== Bacillus subtilis hmp Flavohemoprotein ==

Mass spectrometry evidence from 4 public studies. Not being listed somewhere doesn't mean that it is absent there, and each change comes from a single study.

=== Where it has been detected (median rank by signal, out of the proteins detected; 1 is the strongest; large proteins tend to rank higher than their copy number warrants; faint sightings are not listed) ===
spores and germinating cells: #230 of 1500 (1 study)
spores: #400 of 1500 (2 studies, 260 to 530)
pellicle biofilm: #1100 of 2500 (1 study)

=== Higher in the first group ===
pellicle biofilm of Bacillus subtilis NCIB 3610 | 20 h vs 8 h of biofilm growth | 3.2x (n=3)
pellicle biofilm of Bacillus subtilis NCIB 3610 | 32 h vs 8 h of biofilm growth | 2.5x (n=3)